# LIPE – Hormone-sensitive lipase in Homo sapiens

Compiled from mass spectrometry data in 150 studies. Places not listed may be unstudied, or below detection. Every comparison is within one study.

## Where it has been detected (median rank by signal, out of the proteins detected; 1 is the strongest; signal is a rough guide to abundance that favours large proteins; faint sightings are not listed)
adipocytes  no. 60 of 3700 (2 studies, 27 to 94)
subcutaneous adipose tissue  no. 160 of 3100 (4 studies, 94 to 160)
visceral adipose tissue  no. 140 of 2300 (3 studies, 82 to 210)
mammary gland  no. 140 of 950 (1 study)
lymph node perfusate  no. 200 of 1500 (1 study)
brown adipocytes  no. 300 of 3100 (1 study)
iPSC-derived retinal pigment epithelium  no. 480 of 7600 (1 study)
skull bone marrow  no. 370 of 4300 (1 study)
cultured adipocytes  no. 500 of 6000 (1 study)
thoracic aorta  no. 700 of 6800 (1 study)
brain  no. 940 of 5100 (3 studies, 340 to 3000)
breast  no. 700 of 2600 (5 studies, 160 to 1300)
skull  no. 890 of 4200 (2 studies, 280 to 1500)
retinal pigment epithelium  no. 1200 of 7100 (1 study)
brainstem  no. 990 of 4000 (1 study)
synovial membrane  no. 1400 of 7000 (1 study)
white matter  no. 790 of 2000 (6 studies, 220 to 1100)
SGBS preadipocytes  no. 980 of 2600 (1 study)
vertebra bone marrow  no. 1500 of 5400 (1 study)
CA1 region of hippocampus  no. 1500 of 5300 (1 study)
pelvis bone marrow  no. 1500 of 5500 (1 study)
pelvis  no. 1500 of 5400 (1 study)
entorhinal cortex  no. 1500 of 4800 (1 study)
testis  no. 1600 of 5700 (1 study)
left atrium  no. 1600 of 5300 (1 study)
MO3.13 cells  no. 910 of 1700 (1 study)
melanoma  no. 1800 of 6100 (2 studies, 1500 to 2000)
vertebra  no. 1800 of 5700 (1 study)
sperm  no. 1700 of 4500 (6 studies, 960 to 3100)
skin  no. 1500 of 3600 (4 studies, 740 to 3600)
substantia nigra  no. 1800 of 5000 (2 studies, 1200 to 2400)
hippocampus  no. 1800 of 4800 (3 studies, 1200 to 2900)
motor cortex  no. 1600 of 3000 (1 study)
Ramos cells  no. 2400 of 6700 (2 studies, 1400 to 3300)
breast tumor  no. 2200 of 4800 (2 studies, 1000 to 3300)
HT-29 cells  no. 3100 of 9100 (3 studies, 2100 to 4800)
pericytes  no. 2700 of 6500 (1 study)
myocardium  no. 1800 of 2800 (1 study)
perirhinal cortex  no. 2300 of 4900 (1 study)
right atrium  no. 2400 of 5200 (2 studies, 2400 to 2500)
muscle-tendon tissue  no. 1900 of 3000 (1 study)
Purkinje cells  no. 2000 of 3400 (1 study)
pericytes (Homo sapiens with Human immunodeficiency virus 1 with Severe acute respiratory syndrome coronavirus 2)  no. 2900 of 6500 (1 study)
cerebral cortex  no. 2700 of 5600 (3 studies, 2300 to 3900)
pericytes (Homo sapiens with Severe acute respiratory syndrome coronavirus 2)  no. 2900 of 6500 (1 study)
granulosa cells  no. 2500 of 4600 (3 studies, 1400 to 2700)
skeletal muscle  no. 2600 of 4700 (3 studies, 1300 to 3000)
prefrontal cortex  no. 3600 of 8500 (1 study)
intestinal epithelial cell monolayers  no. 2900 of 5500 (1 study)
cerebellum  no. 2400 of 3700 (1 study)
jejunal enteroids  no. 3300 of 6700 (1 study)
blood  no. 2400 of 3400 (1 study)
blood neutrophils  no. 2700 of 4400 (4 studies, 1900 to 3000)
premotor cortex  no. 2500 of 3700 (1 study)
occipital cortex  no. 2500 of 3800 (1 study)
jejunal mucosa  no. 3300 of 6400 (1 study)
iPSC-derived dopaminergic neurons  no. 3900 of 8800 (1 study)
temporal cortex  no. 2900 of 4800 (2 studies, 2800 to 3000)
adrenal gland  no. 3400 of 6300 (3 studies, 1400 to 3500)
heart left ventricle  no. 3600 of 6800 (2 studies, 2600 to 4600)
frontal cortex  no. 2800 of 4100 (1 study)
neutrophils  no. 3200 of 5000 (1 study)
MM.1S cells  no. 4100 of 8300 (1 study)
heart  no. 2900 of 4200 (1 study)
RC-K8 cells  no. 4000 of 7800 (1 study)
organotypic epidermis  no. 3800 of 6700 (1 study)
soleus muscle  no. 3500 of 5800 (1 study)
jejunal enterocytes  no. 3700 of 6200 (1 study)
pancreatic neuroendocrine neoplasm  no. 4200 of 7000 (1 study)
enteroids  no. 4000 of 6300 (1 study)
liver sinusoidal endothelial cells  no. 4200 of 6800 (1 study)
OCI-Ly1 cells  no. 4600 of 7900 (1 study)
midbrain organoids  no. 4300 of 6300 (1 study)
cultured cancer cells  no. 5000 of 8300 (1 study)
LS180 cells  no. 5700 of 11000 (1 study)
NALM-6 cells  no. 5000 of 8100 (1 study)
HMy2.C1R cells  no. 4900 of 7700 (1 study)
Merkel cell carcinoma xenograft tumor (Homo sapiens with Mus musculus)  no. 6100 of 11000 (1 study)
MDA-MB-468 cells  no. 6100 of 11000 (1 study)
HEK293 cells  no. 5500 of 8200 (1 study)
medulloblastoma  no. 5600 of 8200 (1 study)
lymphoma cell lines  no. 5900 of 9100 (1 study)
medulloblastoma tumor  no. 5600 of 8300 (1 study)
MCF10A cells  no. 5700 of 8300 (2 studies, 4900 to 6500)
lung  no. 6300 of 9800 (2 studies, 5700 to 6900)
NCI-H929 cells  no. 5900 of 8500 (1 study)

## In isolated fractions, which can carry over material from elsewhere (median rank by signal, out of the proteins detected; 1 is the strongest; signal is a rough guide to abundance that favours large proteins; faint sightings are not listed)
breast adipose tissue, extracellular vesicles  no. 27 of 2300 (1 study)
adipocytes, mitochondria  no. 140 of 2000 (1 study)
retinal pigment epithelium, mitochondria-enriched fraction  no. 360 of 4100 (1 study)
brain white matter, myelin  no. 540 of 4600 (1 study)
adipocytes, extracellular vesicles  no. 250 of 920 (1 study)
cingulate gyrus, sarkosyl-insoluble fraction  no. 320 of 1100 (1 study)
spinal cord, synaptoneurosomes  no. 840 of 5500 (1 study)
angular gyrus, sarkosyl-insoluble fraction  no. 1300 of 7500 (1 study)

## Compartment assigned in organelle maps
cytosol  NCI-H1975 cells, NCI-H2009 cells, SGBS adipocytes
endoplasmic reticulum (UniProt gives cell membrane and membrane)  iNeurons

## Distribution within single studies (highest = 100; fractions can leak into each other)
HCC70 cells 100, HCC1937 cells 91, SK-BR-3 cells 69, BT-549 cells 61, down to HCC1954 cells 45
MOLT-16 cells 100, MHH-CALL-3 cells 81, MOLT-17 cells 75, MOLT-3 cells 75, down to COG-LL-394h cells 16
adipocytes 100, white adipose tissue 48, stromal vascular fraction 6

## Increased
adrenocortical tumour vs normal adrenal tissue [adrenal gland tissue from children]: 1.5-fold (n=32)
EBV infection (2 days) vs uninfected [primary B cells isolated from human peripheral blood and cultured]: 1.3-fold (n=3)
adipogenic differentiation (14 days) vs undifferentiated [human bone marrow-derived mesenchymal stromal cells expanded in culture]: quantified only in Adipocytes (n=5)
14 days of differentiation (PBS) vs undifferentiated [human neural stem cells differentiated in culture for 14 days vs human neural stem cells in culture]: 1.8-fold (n=3)
rosiglitazone vs solvent control [adipocytes differentiated in culture from stromal vascular fraction cells of human subcutaneous adipose tissue]: 31-fold (n=7)
BRG1 knockout after 8 months vs early time point [human HCT116 colorectal cancer cells]: 1.4-fold (n=2)
day 6 vs day 0 of neuronal differentiation [H9 human embryonic stem cells differentiating into induced neurons by NGN2 induction]: 1.3-fold (n=2)
day 8 vs day 0 of neuronal differentiation [H9 human embryonic stem cells differentiating into induced neurons by NGN2 induction]: 1.7-fold (n=2)
day 10 vs day 0 of neuronal differentiation [H9 human embryonic stem cells differentiating into induced neurons by NGN2 induction]: 1.9-fold (n=2)
day 12 vs day 0 of neuronal differentiation [H9 human embryonic stem cells differentiating into induced neurons by NGN2 induction]: 2.1-fold (n=2)
day 7 of neuronal induction vs undifferentiated iPSCs [human iPSC-derived cells carrying doxycycline-inducible NGN2, cultured feeder-free]: quantified only in Day 7 neurons (n=3)
day 7 of neuronal differentiation vs undifferentiated iPSCs [human KOLF2.1J iPSCs differentiated into neurons in culture]: 2.2-fold (n=5)
day 10 of neuronal differentiation vs undifferentiated iPSCs [human KOLF2.1J iPSCs differentiated into neurons in culture]: 2.7-fold (n=5)
day 14 of neuronal differentiation vs undifferentiated iPSCs [human KOLF2.1J iPSCs differentiated into neurons in culture]: 2.5-fold (n=5)
day 21 of neuronal differentiation vs undifferentiated iPSCs [human KOLF2.1J iPSCs differentiated into neurons in culture]: 2.4-fold (n=5)
day 28 of neuronal differentiation vs undifferentiated iPSCs [human KOLF2.1J iPSCs differentiated into neurons in culture]: 2.3-fold (n=5)
compound T (48 h) vs DMSO [human PC3 cells]: 2.4-fold (n=3)
JNJ-64619178 plus indisulam (96 h) vs DMSO [human PSN1 pancreatic cancer cells]: 1.5-fold (n=8)
rosiglitazone vs DMSO (4 days) [in vitro differentiated human SGBS adipocytes]: 1.6-fold (n=4)
10 µM TBBPS vs DMSO (4 days) [in vitro differentiated human SGBS adipocytes]: 1.5-fold (n=4)
rosiglitazone vs DMSO (8 days) [in vitro differentiated human SGBS adipocytes]: 1.6-fold (n=3)
10 µM TCBPA vs DMSO (8 days) [in vitro differentiated human SGBS adipocytes]: 1.5-fold (n=4)
long-term endurance training vs untrained, in men [vastus lateralis skeletal muscle of adult men]: 1.3-fold (n=9)
2 days after wounding vs 1 day after wounding [full-thickness skin biopsies from leg wounds of healthy older adults]: 1.6-fold (n=14)

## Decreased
22Rv1 prostate cancer cells vs benign RWPE-1 cells, both in MEM [human 22Rv1 prostate cancer cells vs human RWPE-1 benign prostate epithelial cells]: 4.1-fold (n=3)
cisplatin vs dimethylformamide vehicle [human A549 lung carcinoma cells]: 2.4-fold (n=5)
EBV infection (7 days) vs uninfected [primary B cells isolated from human peripheral blood and cultured]: 1.4-fold (n=3)
EBV infection (14 days) vs uninfected [primary B cells isolated from human peripheral blood and cultured]: 1.9-fold (n=3)
EBV infection (28 days) vs uninfected [primary B cells isolated from human peripheral blood and cultured]: 2-fold (n=3)
triple-negative breast tumor vs matched adjacent non-tumor tissue [surgically resected breast tissue from patients with triple-negative breast cancer]: 13-fold (n=9)
replicative senescent vs proliferative [NP-40-insoluble fraction of human IMR90 lung fibroblasts]: 1.6-fold (n=4)
LNCaP prostate cancer cells vs benign RWPE-1 cells, both in MEM [human LNCaP prostate cancer cells vs human RWPE-1 benign prostate epithelial cells]: quantified only in RWPE-1 MEM (n=3)
palbociclib (7 days) vs DMSO, in serum-containing medium [human MDA-MB-231 breast cancer cells]: 1.7-fold (n=2)
palbociclib (7 days) vs DMSO, serum-free medium for the last 24 h [human MDA-MB-231 breast cancer cells]: 1.6-fold (n=3)
PC3 prostate cancer cells vs benign RWPE-1 cells, both in MEM [human PC3 prostate cancer cells vs human RWPE-1 benign prostate epithelial cells]: quantified only in RWPE-1 MEM (n=3)
12 h after enzymatic dissociation vs undissociated monolayer [human induced pluripotent stem cell-derived retinal pigment epithelium monolayers]: 1.4-fold (n=3)
48 h after enzymatic dissociation vs undissociated monolayer [human induced pluripotent stem cell-derived retinal pigment epithelium monolayers]: 1.7-fold (n=3)
differentiated vs undifferentiated, wild type [human SH-SY5Y neuroblastoma cells]: quantified only in Undiff WT (n=3)
MS chronic inactive lesion vs control white matter [laser-microdissected formalin-fixed post-mortem human brain tissue]: quantified only in control white matter (n=3)

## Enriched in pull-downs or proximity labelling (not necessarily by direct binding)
N3pSof probe (100 µM) vs DMSO [probe-labelled protein enrichments from human HEK293T cells]: 6.8-fold (n=4)
N3pSof probe (200 µM) vs DMSO [probe-labelled protein enrichments from human HEK293T cells]: 11-fold (n=4)
nuclear HSL immunoprecipitation vs IgG control [nuclear anti-HSL immunoprecipitates from human preadipocytes vs nuclear anti-IgG immunoprecipitates from human preadipocytes]: 12-fold (n=3)

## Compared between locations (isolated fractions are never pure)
primary adipocytes vs stromal vascular fraction [Homo sapiens]: 15-fold higher (n=7)
isolated cerebral vessels vs bulk cortical tissue [cortical brain tissue of healthy adult humans]: 3.7-fold lower (n=4)
subacromial bursa vs supraspinatus tendon [Homo sapiens]: 3.8-fold higher (n=7)
whole adipose tissue vs stromal vascular fraction [Homo sapiens]: 7.4-fold higher (n=7)
white matter vs cortex in control brain [laser-microdissected formalin-fixed post-mortem human brain tissue]: 130-fold higher (n=3)

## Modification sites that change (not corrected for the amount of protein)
S630 phosphorylation (Q05469): 2 µM rosiglitazone vs solvent control [differentiated human SGBS adipocytes at day 12]: 20-fold higher (n=4)
S630 phosphorylation (Q05469): differentiated adipocytes (solvent) vs preadipocytes [differentiated human SGBS adipocytes at day 12 vs human SGBS preadipocytes]: quantified only in solvent (n=4)
S853 phosphorylation (Q05469): 2 µM rosiglitazone vs solvent control [differentiated human SGBS adipocytes at day 12]: 18-fold higher (n=4)
S853 phosphorylation (Q05469): differentiated adipocytes (solvent) vs preadipocytes [differentiated human SGBS adipocytes at day 12 vs human SGBS preadipocytes]: quantified only in solvent (n=4)
S855 phosphorylation (Q05469): 30 min anti-IgM stimulation vs unstimulated, both with DMSO solvent [human BL-2 Burkitt lymphoma cells]: 1.4-fold lower (n=2)
S855 phosphorylation (Q05469): CRP-XL (10 µg/ml, 5 min) vs resting [washed blood platelets from healthy adult volunteers]: 1.5-fold lower (n=5)
S855 phosphorylation (Q05469): cisplatin for 24 h vs untreated, V5-CT45 cells [human OVCAR5 ovarian cancer cells]: 2.1-fold lower (n=4)
S855 phosphorylation (Q05469): 2 µM rosiglitazone vs solvent control [differentiated human SGBS adipocytes at day 12]: 17-fold higher (n=4)
S855 phosphorylation (Q05469): differentiated adipocytes (solvent) vs preadipocytes [differentiated human SGBS adipocytes at day 12 vs human SGBS preadipocytes]: 99-fold higher (n=4)
S855 phosphorylation (Q05469): 8 days vs 0 min of differentiation [human pluripotent stem cells differentiating into cerebral organoids]: 1.4-fold higher (n=4)
S855 phosphorylation (Q05469): MRTX1257 (24 h) vs DMSO [human SW837 colorectal cancer cells]: 1.3-fold higher (n=4)
S855 phosphorylation (Q05469): MRTX1257 (72 h) vs DMSO [human SW837 colorectal cancer cells]: 1.8-fold higher (n=4)
S895 phosphorylation (Q05469): 2 µM rosiglitazone vs solvent control [differentiated human SGBS adipocytes at day 12]: 38-fold higher (n=4)
S897 phosphorylation (Q05469): 2 µM rosiglitazone vs solvent control [differentiated human SGBS adipocytes at day 12]: 52-fold higher (n=4)
S897 phosphorylation (Q05469): differentiated adipocytes (solvent) vs preadipocytes [differentiated human SGBS adipocytes at day 12 vs human SGBS preadipocytes]: quantified only in solvent (n=4)
S929 phosphorylation (Q05469): 2 µM rosiglitazone vs solvent control [differentiated human SGBS adipocytes at day 12]: quantified only in rosiglitazone (n=4)
S950 phosphorylation (Q05469): 2 µM rosiglitazone vs solvent control [differentiated human SGBS adipocytes at day 12]: 14-fold higher (n=4)
S951 phosphorylation (Q05469): 10% serum (10 min) vs untreated [human cardiac myocytes (HCM) in culture]: 240-fold lower (n=4)
S951 phosphorylation (Q05469): 10% serum (10 min) vs untreated [human DLD-1 cells]: 23-fold higher (n=4)
S951 phosphorylation (Q05469): z-VAD-FMK added to carfilzomib vs carfilzomib alone [human MM.1S multiple myeloma cells]: 2.3-fold higher (n=3)
S951 phosphorylation (Q05469): 2 µM rosiglitazone vs solvent control [differentiated human SGBS adipocytes at day 12]: 15-fold higher (n=4)
S961 phosphorylation (Q05469): 2 µM rosiglitazone vs solvent control [differentiated human SGBS adipocytes at day 12]: 14-fold higher (n=4)
S961 phosphorylation (Q05469): differentiated adipocytes (solvent) vs preadipocytes [differentiated human SGBS adipocytes at day 12 vs human SGBS preadipocytes]: quantified only in solvent (n=4)
T813 phosphorylation (Q05469): 2 µM rosiglitazone vs solvent control [differentiated human SGBS adipocytes at day 12]: 18-fold higher (n=4)
T813 phosphorylation (Q05469): differentiated adipocytes (solvent) vs preadipocytes [differentiated human SGBS adipocytes at day 12 vs human SGBS preadipocytes]: quantified only in solvent (n=4)
T955 phosphorylation (Q05469): 2 µM rosiglitazone vs solvent control [differentiated human SGBS adipocytes at day 12]: 13-fold higher (n=4)